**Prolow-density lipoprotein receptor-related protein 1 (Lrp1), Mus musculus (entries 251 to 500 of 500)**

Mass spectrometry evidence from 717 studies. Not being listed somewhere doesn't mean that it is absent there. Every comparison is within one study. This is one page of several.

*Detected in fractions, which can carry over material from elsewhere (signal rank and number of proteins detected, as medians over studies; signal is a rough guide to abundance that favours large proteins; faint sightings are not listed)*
• bone marrow-derived macrophages, phagosomes  no. 1 of 2100 (1 study)
• macrophages, ribosomes  no. 5 of 1400 (1 study)
• dermal microvascular endothelial cells, extracellular vesicles  no. 14 of 3300 (1 study)
• COPI vesicles  no. 6 of 560 (1 study)
• embryonic stem cells, cell surface  no. 12 of 1000 (1 study)
• primary myoblasts, cytoplasm  no. 24 of 3800 (1 study)
• RAW264.7 cells, phagosomes  no. 34 of 2800 (1 study)
• embryonic fibroblasts, membranes  no. 40 of 3700 (1 study)
• adipocytes, extracellular vesicles  no. 31 of 1800 (1 study)
• MC3T3-E1 cells, matrix vesicles  no. 34 of 1600 (1 study)
• C2C12 cells, extracellular vesicles  no. 20 of 540 (1 study)
• embryonic fibroblasts, chromatin gradient fraction 4  no. 39 of 1900 (1 study)
• cerebral cortex, synaptoneurosomes  no. 90 of 8600 (1 study)
• MH-S cells, extracellular vesicles  no. 64 of 4300 (1 study)
• MC3T3-E1 osteoblasts, extracellular vesicles  no. 30 of 650 (1 study)
• 9091 pancreatic cancer cells, culture medium  no. 67 of 2700 (1 study)
• J774 macrophages, light membranes  no. 76 of 3100 (1 study)
• liver, post-nuclear supernatant  no. 85 of 3800 (1 study)
• lung, extracellular vesicles  no. 71 of 2600 (1 study)
• bone marrow-derived macrophages, extracellular vesicles  no. 47 of 830 (1 study)
• intestine, integral membranes  no. 74 of 1900 (1 study)
• brain, membranes  no. 110 of 3900 (3 studies, 60 to 900)
• tail tendon, soluble fraction  no. 100 of 2600 (1 study)
• blood plasma, extracellular vesicles (Mus musculus with Homo sapiens with Plasmodium vivax)  no. 33 of 250 (1 study)
• hepatic stellate cells, membranes  no. 140 of 3900 (1 study)
• bone marrow-derived dendritic cells, phagosomes  no. 120 of 2300 (1 study)
• MIN6 cells, extracellular vesicles  no. 82 of 1100 (1 study)
• SCLC cells, extracellular vesicles  no. 130 of 2300 (1 study)
• brain, synaptoneurosomes  no. 200 of 4300 (1 study)
• placenta, extracellular vesicles  no. 110 of 1200 (1 study)
• embryonic fibroblasts, chromatin gradient fraction 2  no. 140 of 1900 (1 study)
• iKras PDAC cells, RNA-bound proteins (OOPS interface)  no. 150 of 2200 (1 study)
• tail tendon, high salt/SDS extract  no. 110 of 1100 (1 study)
• mouse embryonic fibroblasts, extracellular vesicles  no. 70 of 380 (1 study)
• 3T3-J2 fibroblasts, culture medium  no. 120 of 1100 (1 study)
• RAW264.7 osteoclast-like cells, extracellular vesicles  no. 95 of 610 (1 study)
• small intestine, extracellular vesicles  no. 120 of 900 (1 study)
• hippocampus, autophagic vesicles  no. 170 of 1800 (1 study)
• B16-F1 cells, extracellular vesicles  no. 160 of 1500 (1 study)
• B16-F1R2 cells, extracellular vesicles  no. 160 of 1500 (1 study)
• brain, synaptic vesicles  no. 250 of 3100 (1 study)
• urinary bladder, integral membranes  no. 200 of 1800 (1 study)
• liver, cytoplasm  no. 380 of 6600 (1 study)
• cortical cultures, culture medium (Mus musculus with Human alphaherpesvirus 1)  no. 240 of 2600 (1 study)
• embryonic fibroblasts, cell surface  no. 150 of 970 (2 studies, 8 to 300)
• cytotoxic T cells, extracellular vesicles  no. 190 of 1500 (1 study)
• pancreas, soluble fraction  no. 320 of 4000 (1 study)
• 8661 pancreatic cancer cells, culture medium  no. 260 of 2600 (1 study)
• hippocampus, FACS-sorted mossy fiber synaptosomes  no. 270 of 2400 (1 study)
• neocortex, 80S ribosomes  no. 260 of 2200 (1 study)
• reprogrammed hepatocytes, culture medium  no. 220 of 1700 (1 study)
• C2C12 myotubes, culture medium  no. 190 of 1200 (1 study)
• blood serum, glycoprotein enrichment  no. 140 of 600 (1 study)
• embryonic fibroblasts, culture medium  no. 270 of 2200 (2 studies, 140 to 390)
• spleen, integral membranes  no. 270 of 2200 (1 study)
• primary hepatocytes, culture medium  no. 310 of 2900 (1 study)
• brain endothelial cells, culture medium  no. 280 of 2000 (1 study)
• cerebral cortex, synaptic membranes  no. 210 of 1100 (1 study)
• B16-F10 cells, extracellular vesicles  no. 250 of 1500 (1 study)
• astrocytes, culture medium  no. 400 of 3400 (1 study)
• heart, membranes  no. 480 of 4900 (1 study)
• testis, 80S ribosomes  no. 260 of 1400 (1 study)
• neocortex, polysomes  no. 310 of 2000 (1 study)
• cerebellum, synaptic membranes  no. 400 of 3000 (1 study)
• brain endothelial cells, extracellular vesicles  no. 510 of 4900 (1 study)
• brain, extracellular vesicles  no. 300 of 1700 (4 studies, 50 to 600)
• gastrocnemius muscle, soluble fraction  no. 480 of 4300 (1 study)
• C2C12 cells, cytoplasm  no. 620 of 6900 (1 study)
• gonadal white adipocytes, culture medium  no. 640 of 6900 (1 study)
• GT1-7 cells, mitochondria  no. 460 of 3400 (1 study)
• cerebral cortex, synaptic fraction  no. 320 of 1700 (1 study)
• cerebral cortex, synaptosomes  no. 650 of 6400 (2 studies, 270 to 1000)
• retina, membranes  no. 540 of 4200 (1 study)
• bone marrow-derived macrophages, culture medium  no. 290 of 1200 (1 study)
• synaptosomes  no. 490 of 3000 (1 study)
• cortical cultures, culture medium  no. 470 of 2500 (1 study)
• lung, nuclear extract  no. 820 of 7400 (1 study)
• GT1-7 cells, light organelle pellet  no. 580 of 3500 (1 study)
• cortical neurons, membranes  no. 440 of 1900 (1 study)
• lung, integral membranes  no. 480 of 2200 (1 study)
• MC38 cells, culture medium  no. 450 of 1800 (1 study)
• prefrontal cortex, synaptic membranes  no. 600 of 3100 (1 study)
• hippocampus, synaptic membranes  no. 600 of 2900 (1 study)
• pancreatic cancer cells, culture medium  no. 590 of 2800 (1 study)
• C2C12 cells, nucleus  no. 860 of 5800 (1 study)
• liver, nuclear extract  no. 970 of 6500 (1 study)
• liver, mitochondria  no. 570 of 2200 (3 studies, 470 to 590)
• hippocampus, synaptosomes  no. 840 of 4800 (5 studies, 260 to 1100)
• cerebral cortex, cytosol  no. 1100 of 8200 (1 study)
• brown adipose tissue, mitochondria  no. 810 of 4300 (1 study)
• frontal cortex, synaptosomes  no. 680 of 3000 (1 study)
• inferior colliculus, synaptosome-enriched P2 fraction  no. 860 of 4700 (1 study)
• heart, decellularized extracellular matrix  no. 650 of 2600 (1 study)
• striatum synaptosomes, synaptosomes  no. 650 of 2500 (1 study)
• brown adipocytes, mitochondria  no. 740 of 3200 (1 study)
• lung, insoluble fraction  no. 580 of 2000 (1 study)
• lung, soluble fraction  no. 570 of 1900 (1 study)
• brain, mitochondria  no. 690 of 2700 (2 studies, 460 to 910)
• hippocampus, cytosol  no. 1200 of 7800 (1 study)
• heart left ventricle, soluble fraction  no. 880 of 3800 (1 study)
• liver, membranes  no. 710 of 2400 (1 study)
• striatum, synaptic membranes  no. 810 of 3000 (1 study)
• cancer-associated fibroblasts, culture medium  no. 880 of 3400 (1 study)
• hepatic stellate cells, cytosol  no. 850 of 3100 (1 study)
• retina photoreceptor segments, photoreceptor segments  no. 840 of 3000 (1 study)
• mesothelial cells, membranes  no. 1200 of 6000 (1 study)
• bone marrow, membranes  no. 1500 of 8500 (1 study)
• E0771 LM2 cells, plasma membrane  no. 970 of 3300 (1 study)
• cortical neuron soma, soma  no. 1600 of 5800 (1 study)
• small intestinal epithelial cells, membranes  no. 1700 of 6400 (1 study)
• striatum, synaptosomes  no. 2000 of 7800 (1 study)

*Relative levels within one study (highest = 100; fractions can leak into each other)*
• right atrium 100, left atrium 91, right ventricle 46, left ventricle 44
• mesangial cells 100, podocytes 5, glomerular endothelial cells 1
• liver 100, brain 61, kidney 26
• lung 100, kidney 1, spleen 1
• cultured microglia 100, BV-2 cells 56, microglia 33
• liver 100, brain 78, kidney 38
• subcutaneous white adipose tissue 100, gonadal adipose tissue 89, liver 81, lung 75, down to kidney 17
• fractions of 4T1 cells: 2800 g pellet 100, motile vesicles 76, small extracellular vesicles 67, large extracellular vesicles 32, down to blebbisomes 22

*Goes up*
• low-quality vs standard-quality feeder layer, medium at 6 h, in conditioned medium of lethally irradiated mouse 3T3-J2 fibroblast feeder cells: 1.8x (n=3)
• low-quality vs standard-quality feeder layer, medium at 16 h, in conditioned medium of lethally irradiated mouse 3T3-J2 fibroblast feeder cells: 2.2x (n=3)
• Lactobacillus reuteri lysate vs untreated, day 8 of differentiation, in 3T3-L1 adipocytes differentiated in culture: 1.7x (n=4)
• GATA-2 -77 enhancer mutant vs wild type, in FACS-sorted blood progenitor cells from mice: 2.1x (n=3)
• Compound 27 Elovl1 inhibitor (5 days) vs vehicle, in cytoplasmic fraction of bone marrow cells from INR leukemic mice co-cultured with bone marrow endothelial cells: 1.6x (n=3)
• Compound 27 Elovl1 inhibitor (7 days) vs vehicle, in membrane fraction of bone marrow cells from INR leukemic mice co-cultured with bone marrow endothelial cells: 2.1x (n=3)
• LPS plus dexamethasone vs LPS alone (24 h), in bone marrow-derived macrophages differentiated in vitro with M-CSF from C57BL/6J mice: 1.6x (n=4)
• high-fat diet vs normal chow diet, in interscapular brown adipose tissue of mice: 1.6x (n=4)
• G2 and M phase vs late G1 phase, in activated OT-1 CD8 T cells expanded in culture from mouse lymph nodes, fixed and sorted by cell cycle phase: 2.8x (n=3)
• APPPS1 transgenic vs non-transgenic, in cerebrospinal fluid of old mice: 1.5x (n=8)
• wild-type C. rodentium-attached cells (6 dpi) vs uninfected, in EpCAM+ colonic epithelial cells sorted from distal colon of C57BL/6 mice: 1.4x (n=3)
• CRM12 C. rodentium-attached cells (6 dpi) vs uninfected, in EpCAM+ colonic epithelial cells sorted from distal colon of C57BL/6 mice: 1.7x (n=3)
• lysolecithin lesion at 7 dpi vs no injection, in corpus callosum of mice: 1.6x (n=4)
• CYLD-deficient vs wild-type, day 3 of reprogramming, in mouse embryonic fibroblasts and early iPSC colonies during reprogramming with Yamanaka factors: 2.7x (n=3)
• CYLD-deficient vs wild-type, day 4 of reprogramming, in mouse embryonic fibroblasts and early iPSC colonies during reprogramming with Yamanaka factors: 1.5x (n=3)
• 72 h of epiblast-like cell induction vs untreated, in mouse embryonic stem cells (E14TG2a) differentiated towards epiblast-like cells: 3.8x (n=4)
• 4 weeks high-fat diet then 4 weeks chow vs 8 weeks regular chow, in epididymal visceral white adipose tissue of mice: 1.8x (n=5)
• Elp3 knockout vs control, both with 50 nM rapamycin, in mouse EPP2 pancreatic cancer cells with doxycycline-induced Cas9: 1.5x (n=5)
• 50 nM rapamycin (40 h) vs DMSO in Ctu1 knockout cells, in mouse EPP2 pancreatic cancer cells with doxycycline-induced Cas9: 1.7x (n=5)
• 50 nM rapamycin (40 h) vs DMSO in Elp3 knockout cells, in mouse EPP2 pancreatic cancer cells with doxycycline-induced Cas9: 1.6x (n=5)
• 72 h vs 0 h, in mouse embryonic stem cell-derived gastruloids: 2.5x (n=3)
• 96 h vs 0 h, in mouse embryonic stem cell-derived gastruloids: 4x (n=3)
• 120 h vs 0 h, in mouse embryonic stem cell-derived gastruloids: 4.9x (n=3)
• 48 h vs 0 h, in mouse embryonic stem cell-derived gastruloids: 2.4x (n=3)
• Bud23 knockout (Mck-Cre) vs Cre-negative littermate control, in hearts of 26-day-old Bud23 fl/fl mice: 2.8x (n=3)
• heterozygous Chchd10 mutant knock-in vs wild type, in heart tissue of mice: 1.9x (n=4)
• AAV wild-type Rbm20 vs PBS, in wild-type mice, in hearts of mice: 1.5x (n=4)
• extracellular lipid IVa vs extracellular Kdo2-lipid A (1 ng/mL, 24 h), in immortalized bone-marrow-derived macrophages from mice: 1.5x (n=3)
• differentiated enterocyte-like state (Wnt inhibition with IWP-2) vs crypt-like state (Wnt stimulation with CHIR99021), in mini-gut organoids grown from mouse Lgr5+ intestinal stem cells in Matrigel: 4.7x (n=3)
• differentiated (Wnt inhibition, IWP-2) vs crypt-like (Wnt stimulation, CHIR99021), in mini-gut organoids grown in Matrigel from mouse Lgr5+ intestinal stem cells: 3.9x (n=3)
• unilateral ureteral obstruction vs sham operation, in kidney of adult mice: 85x (n=5)
• Pkd1nl/nl vs wild type, in extracted fraction of kidneys from mice: 9.5x (n=4)
• liver-specific Uox knockout vs control, in kidney of mice with hepatocyte-specific Uox deletion and control mice: 1.9x (n=6)
• Slc6a6 (TauT) knockout vs wild type, in Lin-negative leukemia stem cells sorted from spleens of leukemic mice: 2.9x (n=5)
• p62 T352A knock-in vs p62 wild type, both with hepatocyte Atg7 knockout, in cytoplasmic fraction of livers from 3-month-old C57BL/6 mice: 1.9x
• C26 tumour-bearing cachexia vs PBS control, both vehicle-treated, in liver of adult male CD2F1 mice: 1.8x (n=4)
• Cln3Δex7/8 homozygous vs control, at 12 months of age, in acutely isolated (CD11b MACS) microglia from mice: 1.6x (n=4)
• beta-cell Vps41 knockout vs floxed control, in pancreatic islets of female mice: 2.7x (n=3)
• DMXAA (4 h) vs DMSO, in serum-free conditioned medium of mouse RAW264.7 macrophage cells: 2.1x (n=3)
• AdipoR1 knockout vs wild type, in neural retina of mice: 2.3x (n=6)
• Rho P23H/WT retinitis pigmentosa model vs wild type, in retinas of adult C57BL/6J mice: 1.8x (n=8)
• rd10 retinal degeneration vs wild type, both dark-reared, in retina of dark-reared C57BL/6J mice at about postnatal day 37: 1.5x (n=4)
• rd10 retinal degeneration vs wild type, in retinas of young adult C57BL/6J mice raised in the dark until P28 then in cyclic light: 2.6x (n=6)
• Pkp2 conditional knockout vs control, in right ventricle of mice: 1.4x (n=5)
• glutamatergic neuron-specific Fbxo7 knockout vs wild type, in synaptic membrane fraction from striatum of mice: 1.7x (n=3)
• embryonic day 14.5 vs embryonic day 12.5, in laser-capture microdissected tail tendon bundles of C57BL/6 mouse embryos: 3.8x (n=3)
• human aromatase overexpression (AROM+) vs wild type, in testis of 11-month-old male mice: 5x (n=3)
• Mov10l1 conditional knockout vs littermate control, in testes of adult mice: 1.6x (n=5)

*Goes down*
• trametinib plus nintedanib (3 days) vs untreated, in secreted proteins in concentrated culture supernatant of mouse 9091 pancreatic cancer cells: 1.5x (n=3)
• trametinib plus nintedanib (7 days) vs untreated, in secreted proteins in concentrated culture supernatant of mouse 9091 pancreatic cancer cells: 1.6x (n=3)
• obese vs lean mice, ultracentrifugation-isolated AdEVs, in adipocyte-derived extracellular vesicles from epididymal white adipose tissue of male C57BL/6J mice, isolated by ultracentrifugation: 1.7x (n=4)
• MHV-A59 infection (24 h) vs mock, in GM-CSF-induced bone marrow-derived dendritic cells from mice: 2.9x (n=3)
• M1 polarisation vs M0, wild-type macrophages, in conditioned medium (secretome) of cultured wild-type mouse bone marrow-derived macrophages: 3.6x (n=4)
• LPS (10 ng/ml, 24 h) vs untreated, in bone marrow-derived macrophages differentiated in vitro with M-CSF from C57BL/6J mice: 2.1x (n=4)
• PGN4.9 nanoadjuvant vs no nanoadjuvant, in IL-4-polarised macrophages, in bone marrow-derived macrophages from C57BL/6 mice differentiated in culture with M-CSF: 2.8x (n=3)
• 4 weeks vs 1 week of age, in brain of C57BL/6J mice: 1.6x (n=9)
• day 3 vs day 0 of reprogramming, wild-type, in mouse embryonic fibroblasts and early iPSC colonies during reprogramming with Yamanaka factors: 2.4x (n=3)
• day 3 vs day 0 of reprogramming, CYLD-deficient, in mouse embryonic fibroblasts and early iPSC colonies during reprogramming with Yamanaka factors: 1.6x (n=3)
• Lrrc58 siRNA B vs scramble siRNA, in primary hepatocytes isolated from mouse liver, cultured: 1.3x (n=5)
• Sindbis-eGFP vector (72 h) vs PBS injection, in organotypic hippocampal slice cultures from C57BL/6 mouse pups: 1.6x (n=6)
• Borcs7 knockout vs vector control, in Hoxb8-derived mouse macrophages: 1.6x (n=8)
• GLP-1RA/tesaglitazar conjugate vs vehicle, in hypothalamus of male diet-induced obese C57BL/6J mice: 1.6x (n=5)
• interleukin-4 (24 h) vs untreated, in wild type cells, in immortalized adult-derived mouse microglial (IMG) cells: 1.5x (n=3)
• LPS (24 h) vs untreated, in wild type cells, in immortalized adult-derived mouse microglial (IMG) cells: 2.7x (n=3)
• interleukin-4 (24 h) vs untreated, in Kdm5b knockout cells, in immortalized adult-derived mouse microglial (IMG) cells: 1.5x (n=3)
• LPS (24 h) vs untreated, in Kdm5b knockout cells, in immortalized adult-derived mouse microglial (IMG) cells: 2.9x (n=3); this study has 4 more such comparisons
• Pam3CSK4 priming then transfected Kdo2-lipid A vs untreated, in immortalized bone-marrow-derived macrophages from mice: 1.8x (n=3)
• Pam3CSK4 priming then transfected lipid IVa vs untreated, in immortalized bone-marrow-derived macrophages from mice: 1.5x (n=3)
• LPS (6 h) vs untreated, in immortalized mouse macrophages (wild type): 1.7x (n=3)
• LPS (24 h) vs untreated, in immortalized mouse macrophages (wild type): 2.4x (n=3)
• LPS (6 h) vs untreated, in MARCKS knockout cells, in immortalized mouse macrophages with CRISPR MARCKS knockout: 1.9x (n=3)
• LPS (24 h) vs untreated, in MARCKS knockout cells, in immortalized mouse macrophages with CRISPR MARCKS knockout: 2.3x (n=3)
• Mycobacterium tuberculosis infection (MOI 5, 24 h) vs uninfected, in J774.2 mouse macrophage cells: 1.9x (n=3)
• Coxiella burnetii infection vs uninfected, in extracellular vesicles from J774 mouse macrophage cultures: 2.2x
• 4 weeks vs 1 week of age, in kidney of C57BL/6J mice: 2.1x (n=10)
• Slc33a1 knockout with empty vector vs Slc33a1 cDNA add-back, in Slc33a1 knockout KPK mouse lung cancer cells: 1.9x (n=3)
• high-fat diet with ethanol in drinking water vs untreated, in peptidisc membrane protein library from liver of mice: 2.5x (n=3)
• liver-specific Lonp1 knockout vs wild type, in liver of mice: 1.5x (n=3)
• hepatocyte-specific Atg7 knockout vs control, in cytoplasmic fraction of livers from 3-month-old C57BL/6 mice: 1.8x
• Neisseria OMVs (50 µg/mL, 24 h) vs PBS, in mouse macrophages in culture: 2.1x (n=3)
• LPS (100 ng/ml, 24 h) vs untrained, in macrophages differentiated in culture from mouse Hoxb8 progenitors with M-CSF: 1.9x (n=4)
• poly(I:C) (10 µg/ml, 24 h) vs untrained, in macrophages differentiated in culture from mouse Hoxb8 progenitors with M-CSF: 1.6x (n=4)
• Ndufs4 knockout vs non-targeting control, in allograft tumors of mouse melanoma cells grown in C57BL/6 mice: 1.3x (n=4)
• APP NL-G-F knock-in vs wild type, 12 months old, in CD11b-positive microglia isolated from cerebrum of mice: 1.6x (n=3)
• 4F mini-oocytes (day 21) vs in vivo fully grown oocytes, in oocyte-like cells (mini-oocytes) induced in culture from mouse embryonic stem cells vs fully grown oocytes collected from ovaries of mice: 2.3x (n=3)
• monocytic MDSC vs TAM, in purified monocytic myeloid-derived suppressor cells differentiated ex vivo from bone marrow of C57BL/6 mice vs ex vivo differentiated bone marrow-derived myeloid cells of C57BL/6 mice cultured in B16F0-MCSF conditioned medium: 3.9x (n=3)
• Mettl9 knockout vs wild type, in neural stem cells differentiated in culture from mouse E14 embryonic stem cells: 1.6x (n=3)
• valinomycin vs vehicle, in mouse NIH-3T3 fibroblasts: 1.8x (n=3)
• cycloheximide vs control, in mouse NIH/3T3 fibroblasts: 1.8x (n=4)
• BB94 vs DMSO, in conditioned medium of cultured pancreatic cancer cells derived from KPCP mouse tumors: 1.6x (n=3)
• 24 h 2D culture of primary hepatocytes vs whole liver, in primary hepatocytes isolated from liver of adult male C57BL/6NTac mice and 2D-cultured vs liver of adult male C57BL/6NTac mice: 2.9x (n=8)
• IFN-γ and LPS (24 h) vs untreated, in mouse RAW264.7 macrophage cell line: 2.2x (n=3, technical repeats)
• cold (5 °C) vs thermoneutral (30 °C), 3 weeks, in subcutaneous white adipose tissue of male C57BL/6J mice: 1.6x (n=5)
• smooth muscle-specific LRP1 knockout vs wild type, in superior mesenteric artery of 14-week-old mice: 6.5x (n=4)

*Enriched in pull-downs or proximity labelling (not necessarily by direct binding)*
• Twinkle-K320E-APEX2 vs empty vector, in APEX2 proximity-labelling streptavidin pull-downs from mouse C2C12 myoblasts: 2x (n=3)
• photosensitizer compound 2 vs control compound, in cerebellum homogenates of 5-week-old mice: 2.7x (n=3)
• light irradiation (100 mA) vs no light, in biotin-labeled proteins enriched from mouse cerebellum after in vivo photo-proximity labeling with GRID2 nanobody Nb381-DBF and labeling reagent 3 (Hyd-PEG4-dBt): 2.2x (n=2)
• Nb381-DBF (GRID2-targeted) vs MBF-COOH photosensitizer, in biotin-labeled proteins enriched from mouse cerebellum after in vivo photo-proximity labeling with labeling reagent 2: 3x (n=2)
• with biotin-phenol vs without biotin-phenol, wild-type TBK1, in streptavidin pull-downs of protease-protected autophagosome content from APEX2-LC3B-expressing mouse embryonic fibroblasts: 5.2x (n=4, technical repeats)
• BirA*-LSD1 pull-down vs BirA*-NLS, retinoic acid for 24 h, in streptavidin pull-downs from mouse embryonic stem cells stably expressing BirA* fusion proteins: 3x (n=4)
• BirA*-LSD1 pull-down vs BirA*-NLS, retinoic acid for 66 h, in streptavidin pull-downs from mouse embryonic stem cells stably expressing BirA* fusion proteins: 3.5x (n=4)
• LysoTag (L+) lysosome IP vs control (L-) IP, in lysosome immunoprecipitates from liver of adult mice: 41x (n=3)
• anti-Z-AAT immunoprecipitation in PiZ mice vs in wild-type mice, in anti-human alpha-1 antitrypsin immunoprecipitates from livers of male C57BL/6J mice: quantified only in AAT IP PiZ (n=4)

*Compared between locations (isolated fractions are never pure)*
• MoVes vs large EVs, in extracellular vesicles from mouse 4T1 breast cancer cells: 2x higher (n=3)
• CD11b-high vs CD11b-low precursors, both from control mice, in Mus musculus bone marrow monocytes: 3.6x higher (n=4)
• MDVs vs parental mitochondria, PINK1 knockout, in Mus musculus brain: 6.2x higher (n=3)
• GFP-positive vs reporter-negative cells, in FACS-sorted cells from mouse embryonic stem cell-derived gastruloids: 1.7x higher (n=3)
• kidney vs brain, in Mus musculus: 2.4x lower (n=2)
• kidney vs brain, in Mus musculus: 2.1x lower (n=2)
• kidney vs liver, ZT4, in Mus musculus nuclear extract: 6.8x lower (n=3)
• kidney vs liver, ZT7, in Mus musculus nuclear extract: 5.3x lower (n=3)
• kidney vs liver, ZT10, in Mus musculus nuclear extract: 7.1x lower (n=3)
• left atrium vs left ventricle, in heart tissue of mice: 2.1x higher (n=3)
• liver vs brain, in Mus musculus: 1.6x higher (n=2)
• lung vs kidney, in Mus musculus: 230x higher (n=3)
• lung vs liver, ZT7, in Mus musculus nuclear extract: 1.7x higher (n=3)
• mesangial cells vs endothelial cells, in Mus musculus: 130x higher (n=5)
• sorted mast cells vs total peritoneal exudate cells, in Mus musculus: 1.8x lower (n=6)
• podocytes vs endothelial cells, in Mus musculus: 5x higher (n=5)
• outer nuclear layer vs photoreceptor segments, in control mice, in Mus musculus: 3.4x lower (n=6)
• right atrium vs right ventricle, in heart tissue of mice: 2x higher (n=3)
• tendon vs muscle-tendon junction, in soleus muscle of mice, dissected into parts: 6.3x higher (n=4)

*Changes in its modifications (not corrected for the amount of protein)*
• S4521 phosphorylation (Q91ZX7): TrkC D240A;D242A knock-in vs wild type, in cortex of 4-6 week-old mice: 1.3x higher (n=4)
• S4521 phosphorylation (UID73721): 1 Gy X-rays vs unirradiated, 4 h after irradiation, in mouse IB10 embryonic stem cells: 1.6x lower (n=6)
• S4521 phosphorylation (Q91ZX7): day 3 vs day 1 after plating, wild-type Erk1, in mouse NIH3T3 cell clones stably expressing human Erk1: 1.7x higher (n=3)
• S4521 phosphorylation (Q91ZX7): Fgfr2 lacking exon 18 overexpression vs GFP, in mouse NMuMG mammary epithelial cells stably expressing the indicated construct: 2x higher (n=4)
• S4524 phosphorylation (Q91ZX7): pilocarpine-induced status epilepticus vs mock treatment, both 24 h after, diazepam given to both, in hippocampus of adult male C57BL/6N mice: 1.3x lower (n=4)
• S4524 phosphorylation (Q91ZX7): full-length Fgfr2 overexpression vs GFP, in mouse NMuMG mammary epithelial cells stably expressing the indicated construct: 1.7x higher (n=4)
• S4524 phosphorylation (Q91ZX7): Fgfr2 lacking exon 18 overexpression vs GFP, in mouse NMuMG mammary epithelial cells stably expressing the indicated construct: 2.1x higher (n=4)
• T4525 phosphorylation (Q91ZX7): dexamethasone vs untreated, both insulin-stimulated, in mouse 3T3-L1 adipocytes differentiated in culture: 1.5x lower (n=4)
• T976 O-GalNAc glycosylation (Q91ZX7): Galnt3 knockout vs wild type, in submandibular gland of six-month-old male mice: 2x higher (n=2)